# Sus scrofa XP_020957416.1, PDZ and LIM domain protein 5 isoform X10

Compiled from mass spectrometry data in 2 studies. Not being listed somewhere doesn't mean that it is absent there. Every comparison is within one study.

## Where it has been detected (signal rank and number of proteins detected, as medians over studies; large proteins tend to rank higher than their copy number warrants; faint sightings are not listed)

  skeletal muscle | #320 of 1800 (2 studies, 100 to 530)
  triceps brachii muscle | #330 of 950 (1 study)
  biceps femoris muscle | #420 of 910 (1 study)
  heart | #620 of 1300 (2 studies, 380 to 860)
  skeletal muscle (thigh) | #1100 of 1700 (1 study)
  skeletal muscle (upper arm) | #1100 of 1600 (1 study)

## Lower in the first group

  DMD exon 52 deletion vs wild type, younger than 1 week [skeletal muscle of domestic pigs]: 2.2x (n=4)